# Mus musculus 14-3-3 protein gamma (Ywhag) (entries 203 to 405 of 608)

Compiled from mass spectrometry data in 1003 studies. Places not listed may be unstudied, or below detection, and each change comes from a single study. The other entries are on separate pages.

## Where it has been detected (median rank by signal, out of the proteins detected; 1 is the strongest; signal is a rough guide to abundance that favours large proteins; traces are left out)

- B16 cells	#340 of 5600 (1 study)
- CD4+ T cells	#350 of 6100 (9 studies, middle half 300 to 440)
- primary myoblasts	#330 of 5000 (2 studies, 300 to 360)
- bronchoalveolar lavage fluid	#150 of 1100 (3 studies, 140 to 270)
- bone marrow monocytes	#290 of 4100 (1 study)
- alveolar macrophages	#290 of 4000 (1 study)
- stomach	#400 of 7700 (3 studies, 170 to 490)
- Ba/F3 cells	#330 of 4900 (3 studies, 140 to 610)
- naive CD8+ T cells	#320 of 4700 (2 studies, 260 to 370)
- glomerular endothelial cells	#300 of 4000 (1 study)
- MC3T3 cells	#100 of 480 (1 study)
- LLC cells	#350 of 5500 (1 study)
- mammary tumor cells	#240 of 2700 (1 study)
- C2C12 cells	#370 of 6100 (2 studies, 200 to 540)
- aorta	#250 of 2800 (6 studies, 58 to 330)
- distal colon	#360 of 6000 (1 study)
- Paneth cells (Mus musculus with Salmonella enterica)	#320 of 4600 (1 study)
- heart infarct border zone	#260 of 2900 (1 study)
- Pfa1 embryonic fibroblasts	#210 of 1900 (1 study)
- heart	#270 of 3200 (39 studies, middle half 210 to 360)
- ovary	#400 of 6900 (2 studies, 220 to 570)
- neural progenitor cells	#230 of 2400 (3 studies, 11 to 650)
- Paneth cells	#330 of 4600 (1 study)
- fetal liver HSPCs	#300 of 3800 (1 study)
- CD8+ T cells	#380 of 6100 (14 studies, middle half 260 to 620)
- seminal vesicle	#120 of 560 (1 study)
- dentate gyrus	#310 of 3800 (2 studies, 80 to 530)
- bone marrow-derived dendritic cells (Mus musculus with Murine coronavirus)	#250 of 2600 (1 study)
- LSK hematopoietic stem and progenitor cells	#200 of 1500 (1 study)
- colonic mucus	#200 of 1500 (1 study)
- tibialis anterior muscle	#220 of 1900 (4 studies, 110 to 430)
- spleen	#410 of 6300 (12 studies, middle half 160 to 640)
- nucleus pulposus	#340 of 4300 (1 study)
- pulmonary artery smooth muscle cells	#240 of 2200 (1 study)
- embryonic heart ventricle	#120 of 500 (1 study)
- proximal colon	#400 of 5900 (1 study)
- heart left ventricle	#270 of 2500 (8 studies, middle half 230 to 360)
- N9 microglia	#420 of 6300 (1 study)
- hematopoietic stem cells	#210 of 1500 (3 studies, 110 to 350)
- forebrain	#370 of 4700 (2 studies, 54 to 680)
- cochlea	#200 of 1300 (1 study)
- marginal zone B cells	#380 of 4900 (1 study)
- splenic marginal zone B cells	#380 of 4900 (1 study)
- testis	#400 of 5200 (9 studies, middle half 250 to 550)
- flexor digitorum brevis muscle	#220 of 1700 (1 study)
- activated T cells	#260 of 2300 (1 study)
- saliva	#290 of 2700 (1 study)
- cecal submucosal edema	#250 of 2100 (1 study)
- PMJ2-R cells	#110 of 370 (1 study)
- cecum	#370 of 4200 (1 study)
- cornea	#180 of 1000 (2 studies, 61 to 300)
- pancreatic epithelial cells	#430 of 5400 (1 study)
- lymph node fibroblastic reticular cells	#310 of 2800 (1 study)
- reticulocytes	#260 of 2000 (1 study)
- Hoxb8-FL cells	#300 of 2600 (1 study)
- pre-B cells	#330 of 3000 (2 studies, 120 to 540)
- small mesenteric artery	#200 of 1100 (1 study)
- prostate	#340 of 3100 (2 studies, 260 to 420)
- renal proximal tubule cells	#280 of 2000 (1 study)
- intestine	#480 of 6000 (4 studies, 360 to 560)
- cytotoxic T cells	#510 of 6600 (5 studies, 180 to 580)
- skin	#330 of 2600 (4 studies, 140 to 370)
- CLU177 cells	#410 of 4100 (1 study)
- pancreas	#450 of 4800 (4 studies, 140 to 1100)
- bone marrow pro/pre-B cells	#420 of 4200 (1 study)
- iKras PDAC cells	#470 of 5100 (1 study)
- EpH4 cells	#280 of 1800 (1 study)
- spleen T cells	#380 of 3300 (1 study)
- aortic arch	#270 of 1700 (3 studies, 240 to 650)
- bone marrow neutrophils	#430 of 4000 (3 studies, 380 to 480)
- blood basophils	#410 of 3700 (1 study)
- KPK cells	#410 of 3700 (1 study)
- superior mesenteric artery	#340 of 2400 (1 study)
- hepatocytes	#500 of 4900 (4 studies, 200 to 1200)
- thoracic aorta	#470 of 4400 (2 studies, 450 to 490)
- synovial fluid	#310 of 2000 (1 study)
- brain endothelial cells	#400 of 3100 (7 studies, 200 to 590)
- MH22a cells	#570 of 6300 (1 study)
- colon	#420 of 3400 (11 studies, middle half 350 to 440)
- spleen B cells	#580 of 5900 (2 studies, 520 to 640)
- tail tendon	#370 of 2300 (1 study)
- tear fluid	#270 of 1300 (2 studies, 260 to 290)
- bone marrow	#400 of 2600 (5 studies, 140 to 450)
- B cells	#600 of 6000 (3 studies, 340 to 830)
- liver	#510 of 4300 (95 studies, middle half 330 to 750)
- spinal cord neural stem cells	#580 of 5400 (1 study)
- tendon	#440 of 3000 (2 studies, 150 to 740)
- ascites	#320 of 1500 (2 studies, 220 to 410)
- kidney	#600 of 5100 (25 studies, middle half 340 to 920)
- forearm bone	#680 of 6400 (1 study)
- lymph node T cells	#710 of 7000 (1 study)
- lung neutrophils	#540 of 4000 (2 studies, 340 to 740)
- KP-1 cells	#510 of 3600 (1 study)
- kidney cortex	#350 of 1700 (2 studies, 100 to 610)
- lung tumor-derived cells	#360 of 1800 (1 study)
- Th2 cells	#730 of 7200 (2 studies, 470 to 990)
- ileum (Mus musculus with Schistosoma mansoni)	#290 of 1100 (1 study)
- T-cell blasts	#570 of 4100 (1 study)
- B16-F10 cells	#770 of 7400 (1 study)
- activated B cells	#790 of 7800 (2 studies, 670 to 920)
- intestinal organoids	#610 of 4600 (3 studies, 570 to 970)
- intestinal epithelial cells	#780 of 7300 (1 study)
- bone marrow stromal cells	#260 of 800 (1 study)
- calvaria	#620 of 4600 (1 study)
- T cells	#660 of 5100 (4 studies, 48 to 820)
- cortical thymic epithelial cells	#500 of 2900 (1 study)
- type II pneumocytes	#370 of 1600 (1 study)
- jejunum	#630 of 4500 (4 studies, 520 to 750)
- lung tumor	#670 of 5000 (2 studies, 570 to 760)
- femur	#580 of 3700 (2 studies, 420 to 740)
- pelvis	#750 of 6100 (1 study)
- embryo head	#840 of 7400 (1 study)
- ear dermis	#440 of 2000 (1 study)
- cardiomyocytes	#400 of 1600 (4 studies, 200 to 610)
- E0771 cells	#780 of 6000 (1 study)
- submandibular gland	#630 of 3900 (1 study)
- cornea (Mus musculus with Homo sapiens)	#300 of 830 (1 study)
- ileum	#420 of 1600 (3 studies, 290 to 670)
- skeletal muscle fibers	#410 of 1500 (3 studies, 200 to 530)
- blood plasma	#360 of 1100 (4 studies, 250 to 750)
- cerebrospinal fluid	#330 of 900 (8 studies, middle half 260 to 390)
- J774A.1 cells (Mus musculus with Mycobacterium smegmatis)	#230 of 430 (1 study)
- sublingual gland	#700 of 3900 (1 study)
- liver endothelial cells	#720 of 4100 (1 study)
- amniotic fluid	#260 of 530 (1 study)
- back skin dermis	#500 of 1900 (1 study)
- induced regulatory T cells	#720 of 3800 (1 study)
- liver-recruited macrophages	#800 of 4600 (1 study)
- intestinal crypts	#740 of 3800 (2 studies, 480 to 1000)
- muscle satellite cells	#630 of 2700 (1 study)
- colon crypt stem cells	#490 of 1600 (1 study)
- blood myeloid cells	#970 of 6000 (1 study)
- alveolar type 2 cells	#770 of 3700 (1 study)
- splenic CD4+ T cells	#520 of 1700 (1 study)
- colon absorptive progenitor cells	#520 of 1600 (1 study)
- hepatocellular carcinoma tumor	#430 of 1100 (1 study)
- kidney tubules	#1000 of 6100 (2 studies, 730 to 1300)
- colon enterocytes	#510 of 1500 (1 study)
- kidney (Mus musculus with Mouse kidney parvovirus)	#610 of 2100 (1 study)
- full-grown oocytes	#770 of 3200 (2 studies, 120 to 1400)
- MIN6 cells	#1100 of 5600 (2 studies, 790 to 1300)
- trachea	#510 of 1300 (1 study)
- colon secretory progenitor cells	#480 of 1100 (1 study)
- cecal contents (microbial community with Mus musculus)	#620 of 1800 (1 study)
- spinal cord stem cell cultures	#1000 of 4900 (1 study)
- cardiac endothelial cells	#690 of 2100 (1 study)
- dorsal root ganglion macrophages	#660 of 1900 (1 study)
- TtT/GF cells	#680 of 2000 (1 study)
- colon tuft cells	#440 of 830 (1 study)
- lacrimal gland	#590 of 1500 (1 study)
- aortic root	#770 of 2400 (1 study)
- spermatocytes	#1300 of 7000 (1 study)
- Th17 cells	#1100 of 4600 (2 studies, 580 to 1600)
- naive CD4+ T cells	#970 of 3500 (4 studies, 420 to 1900)
- cerebral microvessels	#800 of 2300 (1 study)
- small intestine epithelium	#1100 of 4200 (2 studies, 960 to 1300)
- cone photoreceptors	#590 of 1100 (1 study)
- spermatogonia	#1400 of 5900 (2 studies, 1100 to 1600)
- rod photoreceptors	#570 of 1100 (1 study)
- Renca cells	#540 of 920 (1 study)
- gastric epithelial cells	#1200 of 4400 (1 study)
- skeletal muscle endothelial cells	#510 of 810 (1 study)
- sperm	#1200 of 4200 (3 studies, 980 to 1600)
- lung endothelial cells	#570 of 900 (1 study)
- colon epithelial cells	#1300 of 4700 (5 studies, 110 to 3100)
- urine	#1000 of 2000 (1 study)
- colon epithelium (Mus musculus with Citrobacter rodentium)	#1900 of 6300 (1 study)
- round spermatids	#1900 of 6100 (2 studies, 1000 to 2800)
- activated CD4+ T cells	#2400 of 4600 (2 studies, 2300 to 2500)
- lineage-negative bone marrow cells	#2300 of 4000 (1 study)
- mini-oocytes	#3300 of 6000 (1 study)

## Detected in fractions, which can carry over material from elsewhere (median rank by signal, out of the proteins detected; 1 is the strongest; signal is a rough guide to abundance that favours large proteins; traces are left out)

- cortical cultures, culture medium (Mus musculus with Human alphaherpesvirus 1)	#11 of 2600 (1 study)
- inferior colliculus, synaptosome-enriched P2 fraction	#17 of 4700 (1 study)
- cortical neuron soma, soma	#28 of 5800 (1 study)
- cortical cultures, culture medium	#19 of 2500 (1 study)
- hippocampus, cytosol	#34 of 7800 (1 study)
- cortical neuron neurites, neurites	#26 of 4500 (1 study)
- cerebral cortex, cytosol	#37 of 8200 (1 study)
- gonadal white adipocytes, culture medium	#34 of 6900 (1 study)
- hippocampus, soluble fraction	#21 of 1500 (1 study)
- striatum, synaptosomes	#38 of 4300 (2 studies, 36 to 39)
- cerebral cortex, synaptosomes	#39 of 4100 (2 studies, 16 to 62)
- cancer-associated fibroblasts, culture medium	#58 of 3400 (1 study)
- embryonic fibroblasts, culture medium	#54 of 2300 (2 studies, 8 to 100)
- bone marrow c-Kit+ cells, culture medium	#39 of 1000 (1 study)
- pancreatic cancer cells, culture medium	#64 of 2800 (1 study)
- MC3T3-E1 cells, matrix vesicles	#49 of 1600 (1 study)
- brain, synaptosomes	#52 of 1800 (1 study)
- bone marrow-derived macrophages, culture medium	#44 of 1200 (1 study)
- bone marrow neutrophils, neutrophil extracellular traps (Mus musculus with SFTS virus)	#83 of 4200 (1 study)
- iKras PDAC cells, OOPS organic phase	#66 of 2600 (1 study)
- SCLC cells, extracellular vesicles	#76 of 2300 (1 study)
- hippocampus, synaptosomes	#90 of 3100 (5 studies, 65 to 320)
- brain, nucleus	#90 of 3100 (1 study)
- Renca cells, extracellular vesicles	#48 of 840 (1 study)
- E0771 LM2 cells, plasma membrane	#97 of 3300 (1 study)
- embryonic fibroblasts, cytoplasm	#79 of 2000 (1 study)
- frontal cortex, synaptosomes	#97 of 3000 (1 study)
- heart left ventricle, soluble fraction	#110 of 3800 (1 study)
- astrocytes, culture medium	#110 of 3400 (1 study)
- skeletal muscle, soluble fraction	#100 of 3100 (1 study)
- cortical neurons, axons	#63 of 1100 (1 study)
- striatum synaptosomes, synaptosomes	#96 of 2500 (1 study)